Homo sapiens SH3RF3 – E3 ubiquitin-protein ligase SH3RF3

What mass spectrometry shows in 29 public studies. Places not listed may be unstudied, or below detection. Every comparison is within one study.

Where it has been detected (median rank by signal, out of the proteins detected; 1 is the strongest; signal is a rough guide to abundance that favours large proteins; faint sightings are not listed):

- MDA-MB-231 cells	no. 3800 of 8000 (2 studies, 3300 to 4300)
- cortical organoids	no. 3800 of 6100 (1 study)
- NCI-H929 cells	no. 4700 of 8500 (1 study)
- HEK293 cells	no. 6300 of 11000 (1 study)
- JJN-3 cells	no. 5800 of 8400 (1 study)
- HaCaT cells	no. 5900 of 8400 (1 study)
- 1321N1 cells	no. 7100 of 11000 (1 study)
- HCT116 cells	no. 7400 of 11000 (1 study)

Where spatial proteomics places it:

- nucleus	U2OS cells
- cytosol	NCI-H2009 cells

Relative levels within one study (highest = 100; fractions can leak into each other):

- MHH-CALL-4 cells 100, COG-LL-355h cells 83, HAL-01 cells 75, 380 cells 56, down to MN-60 cells 4
- CAL-33 cells 100, SK-N-AS cells 89, HEK293T cells 69, Jurkat cells 42

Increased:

- human ASC/TERT1 adipose-derived mesenchymal stem cells carrying an empty vector | osteogenic induction for 14 days vs growth medium (day 0), mock control cells | quantified only in mock day 14 (n=3)
- primary B cells isolated from human peripheral blood and cultured | EBV infection (2 days) vs uninfected | 9.1-fold (n=3)
- primary B cells isolated from human peripheral blood and cultured | EBV infection (4 days) vs uninfected | 4.7-fold (n=3)
- primary B cells isolated from human peripheral blood and cultured | EBV infection (7 days) vs uninfected | 4.6-fold (n=3)
- primary B cells isolated from human peripheral blood and cultured | EBV infection (14 days) vs uninfected | 4.3-fold (n=3)
- primary B cells isolated from human peripheral blood and cultured | EBV infection (28 days) vs uninfected | 3.2-fold (n=3)
- brain tissue from human donors | c9+FTLD-TDP vs healthy control | 1.8-fold (n=10)
- 10-week cortical organoids differentiated from human induced pluripotent stem cells vs human induced pluripotent stem cells (UCLiOO017-A-1 line) | cortical organoids (IDMA medium) vs undifferentiated iPSCs | quantified only in IDMA organoid (n=3)
- human HFFF-TERT fibroblasts | MG132 (from 2 h after infection) vs no MG132, in vaccinia virus infection at 12 h | 1.3-fold (n=3)
- human KOLF2.1J iPSCs differentiated into neurons in culture | day 28 of neuronal differentiation vs undifferentiated iPSCs | quantified only in day 28 (n=5)
- human LX2 hepatic stellate cells | TGFb vs serum-free medium alone | 1.6-fold (n=3)
- human LX-2 hepatic stellate cell line lysates | TGF-β1 vs untreated | 1.5-fold (n=6)
- human ReNcell neural stem cells differentiated into neurons | day 8 vs day 0 of neuronal induction, 2D culture | 1.5-fold (n=2)
- human ReNcell neural stem cells differentiated into neurons | day 18 vs day 0 of neuronal induction, 2D culture | 1.5-fold (n=2)
- human ReNcell neural stem cells differentiated into neurons | day 8 vs day 0 of neuronal induction, 3D culture | 1.8-fold (n=2)
- human ReNcell neural stem cells differentiated into neurons | day 18 vs day 0 of neuronal induction, 3D culture | 2-fold (n=2)

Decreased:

- human induced pluripotent stem cells 201B7 vs human dermal fibroblasts HDF1388 in culture | iPSC 201B7 vs parental dermal fibroblasts | quantified only in Fibroblasts (n=3)
- early-stage non-small cell lung cancer tumours | large cell carcinoma vs adenocarcinoma | 1.4-fold (n=22)
- human MDA-MB-231 breast cancer cells | palbociclib (7 days) vs DMSO, in serum-containing medium | 1.8-fold (n=2)
- human MDA-MB-231 breast cancer cells | palbociclib (7 days) vs DMSO, serum-free medium for the last 24 h | 1.5-fold (n=3)
- human MM.1S multiple myeloma cells | E14 (1 µM, 18 h) vs DMSO | 2.3-fold (n=4)
- in vitro differentiated human SGBS adipocytes | 10 µM TCBPS vs DMSO (8 days) | 2.7-fold (n=4)
- human SH-SY5Y neuroblastoma cells | differentiation for 10 days vs undifferentiated, wild type | 2-fold (n=3)
- human SW1222 colorectal cancer cells | hypoxia vs normoxia, both at pH 7.4 | 2.1-fold (n=3)

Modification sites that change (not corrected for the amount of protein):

- S381 phosphorylation (Q8TEJ3): differentiated human SGBS adipocytes at day 12 | 2 µM rosiglitazone vs solvent control | quantified only in solvent (n=4)
- S381 phosphorylation (Q8TEJ3): differentiated human SGBS adipocytes at day 12 vs human SGBS preadipocytes | differentiated adipocytes (solvent) vs preadipocytes | quantified only in solvent (n=4)
- S400 phosphorylation (Q8TEJ3): human MIA PaCa-2 cells | 10% serum (10 min) vs untreated | 2.7-fold higher (n=4)
- S731 phosphorylation (Q8TEJ3): human RPE1 epithelial cells | DYRK1B-SFB overexpression (doxycycline, 36 h) vs DYRK1B control line | 2.3-fold higher (n=2)
- S797 phosphorylation (Q8TEJ3): human HMEC-1 microvascular endothelial cells | cardiac progenitor cell EVs (30 min) vs PBS | 1.7-fold lower (n=3)